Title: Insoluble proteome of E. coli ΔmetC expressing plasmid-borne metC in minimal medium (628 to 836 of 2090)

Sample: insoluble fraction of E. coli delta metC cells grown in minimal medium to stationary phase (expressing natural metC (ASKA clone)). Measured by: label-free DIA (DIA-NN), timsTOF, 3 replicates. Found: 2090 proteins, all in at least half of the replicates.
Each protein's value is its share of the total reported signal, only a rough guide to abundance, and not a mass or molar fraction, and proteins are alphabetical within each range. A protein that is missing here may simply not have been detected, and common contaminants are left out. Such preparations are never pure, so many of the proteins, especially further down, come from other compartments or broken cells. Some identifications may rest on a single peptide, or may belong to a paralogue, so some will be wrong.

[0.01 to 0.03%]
- Biotin carboxylase (accC)
- Aconitate hydratase A (acnA)
- Probable acrylyl-CoA reductase AcuI (acuI)
- Glucose-1-phosphatase (agp)
- Alanine--tRNA ligase (alaS)
- Lactaldehyde dehydrogenase (aldA)
- D-alanyl-D-alanine-carboxypeptidase/endopeptidase AmpH (ampH)
- L-asparaginase 2 (ansB)
- Class B acid phosphatase (aphA)
- N-acetyl-gamma-glutamyl-phosphate reductase (argC)
- 3-dehydroquinate synthase (aroB)
- Chorismate synthase (aroC)
- Phospho-2-dehydro-3-deoxyheptonate aldolase, Tyr-sensitive (aroF)
- Aspartate--tRNA ligase (aspS)
- FMN-dependent NADH:quinone oxidoreductase (azoR)
- DNA-binding transcriptional regulator BolA (bolA)
- Thioredoxin/glutathione peroxidase BtuE (btuE)
- ATP-dependent Clp protease ATP-binding subunit ClpA (clpA)
- Cytidylate kinase (cmk)
- Sensor protein CreC (creC)
- Cold shock-like protein CspD (cspD)
- Cation efflux system protein CusB (cusB)
- Iron-sulfur cluster assembly protein CyaY (cyaY)
- Sulfate adenylyltransferase subunit 2 (cysD)
- Cysteine synthase B (cysM)
- ATP-dependent RNA helicase DeaD (deaD)
- Peptide deformylase (def)
- Purine nucleoside phosphorylase DeoD-type (deoD)
- PEP-dependent dihydroxyacetone kinase, ADP-binding subunit DhaL (dhaL)
- Co-chaperone protein DjlA (djlA)
- RNA polymerase-binding transcription factor DksA (dksA)
- Quinone-dependent D-lactate dehydrogenase (dld)
- Probable GTP-binding protein EngB (engB)
- Enterobactin synthase component E (entE)
- Murein hydrolase activator EnvC (envC)
- Energy-dependent translational throttle protein EttA (ettA)
- Fructose-bisphosphate aldolase class 1 (fbaB)
- 2Fe-2S ferredoxin (fdx)
- Fe(2+) transport protein A (feoA)
- Ferric enterobactin transport ATP-binding protein FepC (fepC)
- Protein FimF (fimF)
- Type 1 fimbrin D-mannose specific adhesin (fimH)
- Fimbrin-like protein FimI (fimI)
- Dihydrofolate reductase (folA)
- Bifunctional protein FolD (folD)
- Fumarate reductase iron-sulfur subunit (frdB)
- Multiphosphoryl transfer protein (fruB)
- Signal recognition particle receptor FtsY (ftsY)
- Aldose 1-epimerase (galM)
- Glyoxylate/hydroxypyruvate reductase A (ghrA)
- Guanine/hypoxanthine permease GhxP (ghxP)
- UDP-galactopyranose mutase (glf)
- Phosphoglucosamine mutase (glmM)
- Glutamine transport system permease protein GlnP (glnP)
- Glutamine--tRNA ligase (glnS)
- Citrate synthase (gltA)
- Glycine--tRNA ligase alpha subunit (glyQ)
- Guanylate kinase (gmk)
- Glutathione reductase (gor)
- GMP synthase [glutamine-hydrolyzing] (guaA)
- DNA gyrase subunit B (gyrB)
- Acid stress chaperone HdeB (hdeB)
- Glutamate-1-semialdehyde 2,1-aminomutase (hemL)
- Hemolysin expression-modulating protein Hha (hha)
- Bifunctional protein HldE (hldE)
- Ribosome hibernation promoting factor (hpf)
- Dihydroxy-acid dehydratase (ilvD)
- Putative acetolactate synthase isozyme 2 large subunit (ilvG)
- Iron-binding protein IscA (iscA)
- 3-deoxy-manno-octulosonate cytidylyltransferase (kdsB)
- 3-deoxy-D-manno-octulosonate 8-phosphate phosphatase KdsC (kdsC)
- 3-isopropylmalate dehydratase large subunit (leuC)
- L-lactate dehydrogenase (lldD)
- Metalloprotease LoiP (loiP)
- Low specificity L-threonine aldolase (ltaE)
- Lysine-specific permease LysP (lysP)
- Mannose-6-phosphate isomerase (manA)
- Methionine--tRNA ligase (metG)
- Methionine synthase (metH)
- Met repressor (metJ)
- D-galactose/methyl-galactoside binding periplasmic protein MglB (mglB)
- Molybdopterin synthase sulfur carrier subunit (moaD)
- Molybdate-binding protein ModA (modA)
- Periplasmic murein peptide-binding protein MppA (mppA)
- Cell shape-determining protein MreC (mreC)
- Iron-sulfur cluster carrier protein (mrp)
- Peptide methionine sulfoxide reductase MsrA (msrA)
- 5'-methylthioadenosine/S-adenosylhomocysteine nucleosidase (mtnN)
- Nitrate/nitrite response regulator protein NarL (narL)
- NADH-quinone oxidoreductase subunit A (nuoA)
- Transcription antitermination protein NusB (nusB)
- Oligopeptide transport ATP-binding protein OppF (oppF)
- Pyridoxine/pyridoxamine 5'-phosphate oxidase (pdxH)
- Pyridoxine/pyridoxal/pyridoxamine kinase (pdxK)
- Cytosol aminopeptidase (pepA)
- Aminopeptidase N (pepN)
- Phosphoglucomutase (pgm)
- Putrescine transport ATP-binding protein PotG (potG)
- Phosphoenolpyruvate carboxylase (ppc)
- Peptidyl-prolyl cis-trans isomerase A (ppiA)
- Pyrimidine/purine nucleoside phosphorylase (ppnP)
- Phosphoenolpyruvate synthase (ppsA)
- Intermembrane transport protein PqiB (pqiB)
- Probable zinc protease PqqL (pqqL)
- Gamma-glutamyl phosphate reductase (proA)
- RNA chaperone ProQ (proQ)
- Glycine betaine/proline betaine-binding periplasmic protein (proX)
- Multifunctional Ser/Thr-tRNA deacylase ProXp-y (proXp-y)
- Protease 3 (ptrA)
- Nitrogen regulatory protein (ptsN)
- Phosphoribosylamine--glycine ligase (purD)
- Amidophosphoribosyltransferase (purF)
- Phosphoribosylformylglycinamidine cyclo-ligase (purM)
- Formyltetrahydrofolate deformylase (purU)
- CTP synthase (pyrG)
- Nickel/cobalt homeostasis protein RcnB (rcnB)
- Glucose-1-phosphate thymidylyltransferase 1 (rfbA)
- dTDP-glucose 4,6-dehydratase 1 (rfbB)
- dTDP-4-dehydrorhamnose 3,5-epimerase (rfbC)
- dTDP-4-dehydrorhamnose reductase (rfbD)
- ATP-dependent RNA helicase RhlB (rhlB)
- Ribonuclease I (rna)
- Ribonuclease 3 (rnc)
- Large ribosomal subunit protein bL34 (rpmH)
- DNA-directed RNA polymerase subunit beta' (rpoC)
- ECF RNA polymerase sigma-E factor (rpoE)
- Anti-sigma-E factor RseA (rseA)
- Ribosomal RNA small subunit methyltransferase C (rsmC)
- Transcriptional regulatory protein RstA (rstA)
- Ribosomal small subunit pseudouridine synthase A (rsuA)
- Protein translocase subunit SecD (secD)
- Protein-export membrane protein SecG (secG)
- Protein translocase subunit SecY (secY)
- Soluble lytic murein transglycosylase (slt)
- Transcriptional regulator SlyA (slyA)
- Biosynthetic arginine decarboxylase (speA)
- Polyamine aminopropyltransferase (speE)
- Periplasmic chaperone Spy (spy)
- 2-oxoglutarate dehydrogenase E1 component (sucA)
- Nus factor SuhB (suhB)
- Transaldolase A (talA)
- Translocation and assembly module subunit TamB (tamB)
- Thioesterase 1/protease 1/lysophospholipase L1 (tesA)
- Hydroxymethylpyrimidine/phosphomethylpyrimidine kinase (thiD)
- Thiamine-phosphate synthase (thiE)
- Hydroxyethylthiazole kinase (thiM)
- Tryptophanase (tnaA)
- Tol-Pal system protein TolR (tolR)
- Anthranilate synthase component 1 (trpE)
- Tryptophan--tRNA ligase (trpS)
- Threonylcarbamoyl-AMP synthase (tsaC)
- Putative sulfur carrier protein TsuB (tsuB)
- Aromatic-amino-acid aminotransferase (tyrB)
- Tyrosine--tRNA ligase (tyrS)
- Ubiquinone biosynthesis O-methyltransferase (ubiG)
- Universal stress protein D (uspD)
- Universal stress protein E (uspE)
- UDP-N-acetyl-D-mannosaminuronic acid transferase (wecG)
- Exodeoxyribonuclease III (xthA)
- DNA-binding and peroxide stress resistance protein YaaA (yaaA)
- Uncharacterized protein YacC (yacC)
- Uncharacterized protein YaiW (yaiW)
- Nucleoid-associated protein YbaB (ybaB)
- Uncharacterized oxidoreductase YbbO (ybbO)
- Enterobactin biosynthesis protein YbdZ (ybdZ)
- UPF0250 protein YbeD (ybeD)
- PhoH-like protein (ybeZ)
- Esterase YbfF (ybfF)
- Uncharacterized protein YbiB (ybiB)
- PKHD-type hydroxylase YbiX (ybiX)
- UPF0145 protein YbjQ (ybjQ)
- Probable hydrolase YcaC (ycaC)
- Uncharacterized protein YccJ (yccJ)
- Uncharacterized protein YccU (yccU)
- Probable phosphatase YcdX (ycdX)
- Large ribosomal RNA subunit accumulation protein YceD (yceD)
- UPF0502 protein YceH (yceH)
- Uncharacterized oxidoreductase YciK (yciK)
- Uncharacterized protein YciO (yciO)
- Putative double-stranded DNA mimic protein YciU (yciU)
- UPF0509 protein YciZ (yciZ)
- Protein YdcF (ydcF)
- Uncharacterized HTH-type transcriptional regulator YdcI (ydcI)
- Uncharacterized protein YebG (yebG)
- Protein YeeZ (yeeZ)
- UPF0339 protein YegP (yegP)
- Prophage bactoprenol glucosyl transferase homolog (yfdH)
- Uncharacterized tRNA/rRNA methyltransferase YfiF (yfiF)
- UPF0149 protein YgfB (ygfB)
- Uncharacterized protein YggN (yggN)
- Pyridoxal phosphate homeostasis protein (yggS)
- Inner membrane metabolite transport protein YhjE (yhjE)
- Protein YhjJ (yhjJ)
- Uncharacterized protein YibL (yibL)
- Endoribonuclease YicC (yicC)
- Membrane protein insertase YidC (yidC)
- Uncharacterized protein YiiQ (yiiQ)
- Uncharacterized protein YjbR (yjbR)
- Uncharacterized protein YjdJ (yjdJ)
- Putative dimethyl sulfoxide reductase chain YnfE (ynfE)
- Probable anaerobic dimethyl sulfoxide reductase chain YnfG (ynfG)
- Probable L,D-transpeptidase YnhG (ynhG)
- UPF0053 inner membrane protein YoaE (yoaE)
- Flavodoxin YqcA (yqcA)
- Uncharacterized protein YqcC (yqcC)
- UPF0301 protein YqgE (yqgE)
- Cell division protein ZapA (zapA)
- Zinc transport protein ZntB (zntB)
- Glucose-6-phosphate 1-dehydrogenase (zwf)